CELE_Y40B1B.7 (Coiled-coil domain-containing protein 86) in Caenorhabditis elegans

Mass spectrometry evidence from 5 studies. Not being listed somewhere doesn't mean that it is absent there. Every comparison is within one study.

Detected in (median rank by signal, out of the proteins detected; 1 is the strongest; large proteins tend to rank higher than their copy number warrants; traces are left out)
young adult	#2300 of 4900 (1 study)
whole body	#3200 of 5200 (2 studies, 2800 to 3500)

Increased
ncl-1 RNAi vs control RNAi at adult day 6 — whole adult Caenorhabditis elegans worms fed E. coli HT115 — 1.9x (n=5)

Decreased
UV-B (60 mJ/cm2, 6 h) vs mock treatment — whole L1 larvae of Caenorhabditis elegans (wild type N2) — 1.7x (n=5)
UV-B (60 mJ/cm2, 6 h) vs mock treatment — whole L1 larvae of Caenorhabditis elegans lin-52(n771) mutants — 2.1x (n=5)
tif-1A RNAi vs control RNAi at adult day 12 — whole adult Caenorhabditis elegans worms fed E. coli HT115 — 2.7x (n=5)